Title: Polar acidic metabolites in human infant feces by HILIC negative-mode LC-MS

Infant stool from a mother–infant cohort was homogenised in water and extracted with methanol. Polar and acidic metabolites were profiled by hydrophilic interaction chromatography with negative-ion mass spectrometry. Samples span time points from around birth to six months of age and are pooled.

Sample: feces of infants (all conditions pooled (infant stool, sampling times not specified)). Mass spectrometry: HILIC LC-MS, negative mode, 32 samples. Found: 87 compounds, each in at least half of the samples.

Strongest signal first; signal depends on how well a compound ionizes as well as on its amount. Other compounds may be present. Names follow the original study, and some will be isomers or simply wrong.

rank,name,seen in
1,Citric acid or Isocitric acid,32/32
2,2-Hydroxyglutaric acid,32/32
3,Inositol,32/32
4,Erythronic acid or Threonic acid,32/32
5,Sorbitol,32/32
6,Xanthine,32/32
7,2-Hydroxy-3-methylpentanoic acid,32/32
8,1-Methyluric acid,32/32
9,2-Hydroxy-3-methylbutyric acid,32/32
10,Homovanillic acid,32/32
11,Adonitol or Arabitol,32/32
12,Cholic acid,32/32
13,Uridine,32/32
14,2-Isopropylmalic acid,32/32
15,Hydroxybutyric acid or Hydroxyisobutyric acid,32/32
16,Butyric acid,31/32
17,Anhydroglucose,32/32
18,Sucrose or Lactose or Trehalose,32/32
19,Indolelactic acid,32/32
20,Nicotinic acid,32/32
21,Valeric acid or Methylbutyric acid or Isovaleric acid,32/32
22,Propionic acid,31/32
23,Taurocholic acid,32/32
24,Methylmalonic acid,21/32
25,Hydroquinone,32/32
26,2-Aminobutyric acid,32/32
27,Succinic acid,32/32
28,Quinolinic acid,32/32
29,Taurodeoxycholic acid or Taurochenodeoxycholic acid,31/32
30,2-Oxoisovaleric acid,32/32
31,4-Nitrophenol,32/32
32,3-Methyladipic acid or Pimelic acid,32/32
33,Hexose,32/32
34,3-(3-Hydroxyphenyl)propionic acid,22/32
35,Glutamic acid,32/32
36,Gentisic acid,32/32
37,Hippuric acid,31/32
38,Uric acid,32/32
39,Lactic acid,32/32
40,Aspartic acid,32/32
41,Oxalic acid,32/32
42,Xanthurenic acid,32/32
43,Malic acid,32/32
44,Inosine,29/32
45,Benzoic acid,32/32
46,Dihydroorotic acid,25/32
47,Phenylacetic acid,23/32
48,Mesaconic acid,32/32
49,N-Acetylglutamic acid,32/32
50,Pantothenic acid,32/32
51,Cytidine,32/32
52,Glycocholic acid,32/32
53,Phenyllactic acid,32/32
54,Uracil,32/32
55,Guanine,32/32
56,Chenodeoxycholic acid or Deoxycholic acid,32/32
57,Succinyladenosine,28/32
58,4-Hydroxyphenylpyruvic acid,17/32
59,Quinic acid,32/32
60,Bilirubin,31/32
61,2-Aminoadipic acid,31/32
62,Fumaric acid or Maleic acid,32/32
63,Indoxyl sulfate,22/32
64,Adenine,32/32
65,Glyceric acid,32/32
66,Tartaric acid,32/32
67,Thymine,32/32
68,Pseudouridine,32/32
69,Guanosine,26/32
70,Orotic acid,32/32
71,Cystathionine,28/32
72,N-Acetylcarnosine,28/32
73,2-Aminoheptanoic acid,20/32
74,4-Pyridoxic acid,32/32
75,Hypoxanthine,32/32
76,Glycodeoxycholic acid or Glycochenodeoxycholic acid,17/32
77,Hexose phosphate,16/32
78,3-Methyl-2-oxovaleric acid or 4-Methyl-2-oxovaleric acid,32/32
79,Homocystine,24/32
80,dCMP,28/32
81,2-Oxoglutaric acid,32/32
82,Threitol,32/32
83,4-Hydroxybenzaldehyde,32/32
84,Adipic acid or Methylglutaric acid,32/32
85,Suberic acid,32/32
86,Malonic acid,32/32
87,Sebacic acid,32/32

Citrate, 2-hydroxyglutarate, inositol, sugar alcohols and the primary bile acid cholic acid rank near the top. Short-chain fatty acids such as butyrate and propionate are comparatively modest, consistent with an immature fermenting microbiota.